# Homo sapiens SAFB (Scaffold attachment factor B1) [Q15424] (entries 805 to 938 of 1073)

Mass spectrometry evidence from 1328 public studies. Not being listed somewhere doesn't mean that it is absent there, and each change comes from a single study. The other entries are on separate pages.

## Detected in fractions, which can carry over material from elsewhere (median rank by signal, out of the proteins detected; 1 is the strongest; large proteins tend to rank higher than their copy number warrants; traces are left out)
  HNSCC cell lines, culture medium: no. 380 of 3000 (1 study)
  RPE1 cells, chromatin: no. 490 of 4600 (1 study)
  HEK293T cells, REEP5-positive ER membrane vesicles: no. 440 of 3700 (1 study)
  LS1034 cells, culture medium: no. 570 of 5700 (1 study)
  fibroblasts, nucleus (Homo sapiens with Murine respirovirus): no. 620 of 6600 (1 study)
  rhabdomyosarcoma cells, membranes: no. 510 of 4500 (1 study)
  pancreatic cancer cell lines, culture medium: no. 490 of 4100 (1 study)
  lung cancer cell lines, culture medium: no. 500 of 4100 (1 study)
  fibroblasts, nucleus: no. 680 of 6600 (1 study)
  glioblastoma cells, mitochondria-associated membranes: no. 730 of 7500 (1 study)
  HL-60 cells, nucleus: no. 310 of 1300 (1 study)
  1411H cells, culture medium: no. 270 of 990 (1 study)
  U2OS cells, nucleus: no. 420 of 2300 (2 studies, 160 to 670)
  breast cancer bone metastatic cells, Dact1 condensates: no. 290 of 1100 (1 study)
  RPE1 cells, DNA-protein cross-links: no. 420 of 2200 (1 study)
  K562 cells, lysosomes: no. 550 of 3700 (1 study)
  RS4;11 cells, cell surface: no. 470 of 2600 (1 study)
  Huh7 cells, culture medium: no. 360 of 1400 (1 study)
  cancer-associated fibroblasts, culture medium: no. 610 of 4100 (1 study)
  pancreatic cancer stem cells, culture medium: no. 360 of 1400 (1 study)
  HBEC34-KT cells, culture medium: no. 690 of 5000 (1 study)
  breast cancer cell lines, culture medium: no. 380 of 1500 (1 study)
  HCT116 cells, cytoplasm: no. 570 of 3200 (1 study)
  iPSC-derived motor neurons, synaptosomes: no. 600 of 3300 (1 study)
  pancreatic cancer cell lines, nucleus: no. 570 of 2800 (1 study)
  adipocytes, mitochondria: no. 490 of 2000 (1 study)
  MIA PaCa-2 cells, culture medium: no. 560 of 2600 (2 studies, 540 to 580)
  kidney organoids, cellular fraction: no. 740 of 4100 (1 study)
  iPSC-derived cardiac fibroblast matrix, decellularized extracellular matrix: no. 900 of 5700 (1 study)
  stomach, ultrafiltrate below 10 kDa: no. 490 of 1700 (1 study)
  BxPC-3 cells, culture medium: no. 620 of 2600 (1 study)
  HEK293T cells, FUS droplets: no. 590 of 2400 (1 study)
  MEG-01 cells, secretome: no. 590 of 2300 (1 study)
  brain microvascular endothelial cells, culture medium: no. 500 of 1700 (1 study)
  fetal cortex cerebroids, soluble ECM fraction: no. 660 of 2800 (1 study)
  MDA-MB-231 cells, culture medium: no. 700 of 3000 (1 study)
  BLaER1 cells, chromatin: no. 900 of 4800 (1 study)
  3D bone model, culture medium: no. 620 of 2300 (1 study)
  glioblastoma cells, culture medium: no. 630 of 2400 (1 study)
  MOLM-13 cells, mitochondria: no. 610 of 2100 (1 study)
  NGP cells, plasma membrane: no. 1000 of 5500 (1 study)
  BEAS-2B cells, nucleus: no. 860 of 3600 (1 study)
  fetal cortex cerebroids, cellular CHAPS-soluble fraction: no. 760 of 2700 (1 study)
  pancreatic ductal adenocarcinoma cells, secretome: no. 840 of 3100 (1 study)
  Huh7 cells, cytoplasm: no. 1200 of 5700 (1 study)
  plasma cells, cell surface: no. 1000 of 3500 (1 study)
  engineered vascular tissue, soluble extract: no. 1500 of 8100 (1 study)
  ASC52telo cells, extracellular vesicles: no. 1100 of 3700 (1 study)
  cerebral cortex, microvessels: no. 1400 of 6100 (1 study)
  IMR-90 cells, insoluble fraction: no. 2000 of 7300 (1 study)

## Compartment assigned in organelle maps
  nucleus: U2OS cells, NCI-H1975 cells, NCI-H727 cells, liver, HEK293 cells, SGBS adipocytes, THP-1 cells, iNeurons, HCT116 cells, CFBE41o- cells
  nucleus, including nucleolus: HCC827 cells, MCF7 cells, NCI-H322 cells, U251 cells

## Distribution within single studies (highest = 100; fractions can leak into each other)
  embryoid bodies 100, induced pluripotent stem cells 80, foreskin fibroblasts 58
  embryoid bodies 100, embryonic stem cells 97, foreskin fibroblasts 55
  embryoid bodies 100, embryonic stem cells 92, foreskin fibroblasts 57
  RS4;11 cells cell surface 100, REH cells cell surface 84, BEL-1 cells cell surface 70, SEM cells cell surface 47, down to TOM-1 cells cell surface 27
  UT-7 cells 100, U-937 cells 79, RS4;11 cells 79, HEL92.1.7 cells 78, down to HL-60 cells 40
  2102Ep cells 100, embryonic stem cells 81, foreskin fibroblasts 11
  induced pluripotent stem cells 100, iPSC-derived endothelial cells 19, HUVEC 15
  fractions of trophectoderm stem cells: whole 100
  stromal vascular fraction 100, white adipose tissue 61, adipocytes 32
  HCT116 cells 100, HEK293T cells 89, U2OS cells 59, RPE1 cells 54
  Huh7 cells 100, Hep3B cells 88, HepG2 cells 82, HuH-1 cells 81, down to SNU-182 cells 50
  Huh7 cells 100, Hep3B cells 87, HepG2 cells 82, HuH-1 cells 81, down to SNU-182 cells 49
  IGROV1 cells 100, A2780 cells 93, KURAMOCHI cells 84, SK-OV-3 cells 82, down to CaOV3 cells 49
  fractions of neural stem cells: nucleus 100, cytosol 12, whole 10
  fractions of MDA-MB-231 cells: large extracellular vesicles 100, small extracellular vesicles 38, blebbisomes 18, motile vesicles 9

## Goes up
  SARS-CoV-2 infection vs mock — primary human brain astrocytes cultured from healthy cortical tissue — 1.3-fold (n=3)
  HIV-1 and SARS-CoV-2 co-infection vs mock — primary human brain astrocytes cultured from healthy cortical tissue — 1.8-fold (n=3)
  c9+FTLD-TDP vs healthy control — brain tissue from human donors — 1.7-fold (n=10)
  day 25 vs day 0 of differentiation — human cerebral organoids derived from stem cells — 1.5-fold (n=4)
  cysteine vs untreated — human cultured cells — 1.9-fold (n=3)
  conversion into adipocyte-like cells vs non-converted fibroblasts — normal human dermal fibroblasts cultured in vitro — 6-fold (n=6)
  cerebral amyloid angiopathy vs non-demented controls (Braak 0-3) — frontal cortex tissue homogenates from human donors — 1.7-fold (n=5)
  cPDS vs untreated — human HEK293T cells — 1.5-fold (n=5)
  ATRA (10 µM, 72 h) vs no ATRA, wild type — human HL-60 cells — 1.7-fold (n=2)
  narciclasine (24 h) vs DMSO — human HMC3 microglial cells — 1.7-fold (n=3)
  Torin2 (24 h) vs DMSO — human HMC3 microglial cells — 1.6-fold (n=3)
  FAM134A/B/C, TEX264 and CCPG1 quintuple knockout vs wild type — day-12 induced neurons derived from human H9 embryonic stem cells — 1.9-fold (n=3)
  CCPG1 loss added to FAM134A/B/C and TEX264 quadruple knockout (quintuple vs quadruple knockout) — day-12 induced neurons derived from human H9 embryonic stem cells — 1.6-fold (n=3)
  iPSC 201B7 vs parental dermal fibroblasts — human induced pluripotent stem cells 201B7 vs human dermal fibroblasts HDF1388 in culture — 4.8-fold (n=3)
  day 5 vs day 0 of doxycycline-induced NGN3 differentiation — human NGN3-inducible iPSC-derived neurons (NGN3m line) differentiated in culture — 1.8-fold (n=3)
  day 7 of differentiation vs day 0 iPSCs — human Ff-I01 iPSCs differentiated into hepatocyte-like cells in 2D culture — 1.9-fold (n=3)
  day 17 of differentiation vs day 0 iPSCs — human Ff-I01 iPSCs differentiated into hepatocyte-like cells in 2D culture — 1.4-fold (n=2)
  lymphocyte-rich hepatocellular carcinoma vs adjacent normal tissue — formalin-fixed paraffin-embedded liver tissue from patients with hepatocellular carcinoma — 2.8-fold (n=13)
  TNF (24 h) vs untreated — cultured human lung microvascular endothelial cells — 1.7-fold (n=3)
  co-culture with neural progenitor cells vs spheroids alone — human MCF-7 breast cancer cells FACS-sorted from 3D spheroids — 1.5-fold (n=4)
  TA shRNA knockdown vs wild type (10 days) — human MKL-1 Merkel cell carcinoma cells — 1.7-fold (n=3)
  wild-type COX4I1 cDNA vs empty vector — mitochondria isolated from COX4I1-knockout human MOLM-13 leukemia cells — 1.5-fold (n=3)
  acinar cell carcinoma vs normal — formalin-fixed paraffin-embedded pancreas tissue from people — 1.9-fold (n=9)
  pancreatoblastoma vs normal — formalin-fixed paraffin-embedded pancreas tissue from people — 2.6-fold (n=9)
  FB23-2 (8 µM, 24 h) vs DMSO — patient-derived SU-DIPGXIII diffuse midline glioma cells — 2.6-fold (n=3)
  Sertoli cell only syndrome vs obstructive azoospermia with normal spermatogenesis — formalin-fixed paraffin-embedded testis biopsies from men with azoospermia — 3.5-fold (n=9)
  TNF plus Smac mimetic plus IDN-6556 (7 h) vs untreated — culture supernatant of human U937 cells — 2-fold (n=4)

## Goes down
  PeS-9 (4 µM, 48 h) vs DMSO vehicle — human 22Rv1 prostate cancer cells — 1.7-fold (n=3)
  22Rv1 prostate cancer cells vs benign RWPE-1 cells, both in MEM — human 22Rv1 prostate cancer cells vs human RWPE-1 benign prostate epithelial cells — 2.9-fold (n=3)
  osteogenic induction for 14 days vs growth medium (day 0), mock control cells — human ASC/TERT1 adipose-derived mesenchymal stem cells carrying an empty vector — 1.5-fold (n=3)
  EBV infection (7 days) vs uninfected — primary B cells isolated from human peripheral blood and cultured — 1.3-fold (n=3)
  EBV infection (14 days) vs uninfected — primary B cells isolated from human peripheral blood and cultured — 1.4-fold (n=3)
  EBV infection (28 days) vs uninfected — primary B cells isolated from human peripheral blood and cultured — 1.3-fold (n=3)
  day 120 vs day 0 of differentiation — human cerebral organoids derived from stem cells — 1.5-fold (n=4)
  cortical organoids (IDMA medium) vs undifferentiated iPSCs — 10-week cortical organoids differentiated from human induced pluripotent stem cells vs human induced pluripotent stem cells (UCLiOO017-A-1 line) — 2.1-fold (n=3)
  cortical organoids (BrainPhys medium) vs undifferentiated iPSCs — 10-week cortical organoids differentiated from human induced pluripotent stem cells vs human induced pluripotent stem cells (UCLiOO017-A-1 line) — 5.2-fold (n=3)
  Httex1 72Q vs Httex1 16Q — urea-soluble insoluble fraction of human HEK293 cells transfected with huntingtin exon 1 constructs — 2-fold (n=3)
  MG132 vs DMSO in cysteine-free medium — human HEK293T cells — 1.8-fold (n=4)
  14 days on 3D PDMS scaffolds vs day 0 — CD34-positive hematopoietic stem cells from mobilized peripheral blood of healthy donors, expanded in vitro — 1.6-fold (n=4)
  day 12 of hepatogenic differentiation vs day 0 undifferentiated — human induced pluripotent stem cells undergoing hepatogenic differentiation — 2.5-fold (n=4)
  day 12 of HC3X differentiation vs day 0 undifferentiated — human induced pluripotent stem cells undergoing hepatogenic differentiation — 2.4-fold (n=4)
  day 20 of HC3X differentiation vs day 0 undifferentiated — human induced pluripotent stem cells undergoing hepatogenic differentiation — 3.3-fold (n=4)
  HNF4A DNA-binding domain deletion vs wild type, at day 9 — hepatic progenitor cells (day 9 of differentiation) derived from human embryonic stem cells — 1.7-fold (n=4)
  simvastatin (25 µM, 48 h) vs vehicle control — human HepG2 cells — quantified only in control (n=3, technical repeats)
  Zika virus infection vs mock, in empty-vector control cells — human Huh7.5 hepatoma cells transduced with lentivirus — 1.9-fold (n=4)
  Inflachromene (5 days) vs untreated — proliferative early-passage human IMR90 lung fibroblasts — 1.7-fold (n=3)
  day 1 vs day 0 of neuronal differentiation — H9 human embryonic stem cells differentiating into induced neurons by NGN2 induction — 1.4-fold (n=2)
  day 2 vs day 0 of neuronal differentiation — H9 human embryonic stem cells differentiating into induced neurons by NGN2 induction — 1.6-fold (n=2)
  day 4 vs day 0 of neuronal differentiation — H9 human embryonic stem cells differentiating into induced neurons by NGN2 induction — 1.6-fold (n=2)
  day 6 vs day 0 of neuronal differentiation — H9 human embryonic stem cells differentiating into induced neurons by NGN2 induction — 1.4-fold (n=2); this study has 3 more such comparisons
  day 7 of neuronal induction vs undifferentiated iPSCs — human iPSC-derived cells carrying doxycycline-inducible NGN2, cultured feeder-free — 1.7-fold (n=3)
  day 14 of neuronal induction vs undifferentiated iPSCs — human iPSC-derived cells carrying doxycycline-inducible NGN2, cultured feeder-free — 2-fold (n=3)
  day 60 vs day 5 of maturation, wild type — human iPSC-derived cardiomyocytes — 3.8-fold (n=3)
  day 60 vs day 5 of maturation, cTnC D65A mutant — human iPSC-derived cardiomyocytes — 3.2-fold (n=3)
  iPSC-derived endothelial cells (day 21) vs undifferentiated iPSCs — human iPSC-derived endothelial cells vs human induced pluripotent stem cells — 3.9-fold (n=3)
  MYLIP knockdown vs non-targeting control — lysosomes isolated by Lyso-IP from human K562 CRISPRi cells (total lysosomal extract) — 1.6-fold (n=3)
  ATP6V1E1 knockdown vs non-targeting control — lysosomes isolated by Lyso-IP from human K562 CRISPRi cells (total lysosomal extract) — 2.6-fold (n=3)
  hepatocellular carcinoma vs intrahepatic cholangiocarcinoma on normal liver — fresh-frozen tumour tissue from patients with liver or bile duct cancers — 2.4-fold (n=6)
  LNCaP prostate cancer cells vs benign RWPE-1 cells, both in MEM — human LNCaP prostate cancer cells vs human RWPE-1 benign prostate epithelial cells — 2.7-fold (n=3)
  palbociclib (7 days) vs DMSO, in serum-containing medium — human MDA-MB-231 breast cancer cells — 1.9-fold (n=2)
  palbociclib (7 days) vs DMSO, serum-free medium for the last 24 h — human MDA-MB-231 breast cancer cells — 1.7-fold (n=3)
  100 nM crenolanib vs DMSO control — human MOLM-14 acute myeloid leukemia cells — 1.4-fold (n=3)
  ONECUT2 induction with doxycycline vs uninduced — human NCI-H510 small cell lung cancer cells with doxycycline-inducible ONECUT2 — 1.6-fold (n=4)
  BCL2 inhibitor (72 h) vs DMSO — human high-grade serous ovarian cancer cells — 1.8-fold (n=3)
  MEK inhibitor (72 h) vs DMSO — human high-grade serous ovarian cancer cells — 1.7-fold (n=3)
  day 59 duct-like organoids vs day 13 pancreatic progenitors — pancreatic cells differentiated in vitro from human embryonic stem cell line HUES8 — 1.4-fold (n=3)
  PC3 prostate cancer cells vs benign RWPE-1 cells, both in MEM — human PC3 prostate cancer cells vs human RWPE-1 benign prostate epithelial cells — 2.7-fold (n=3)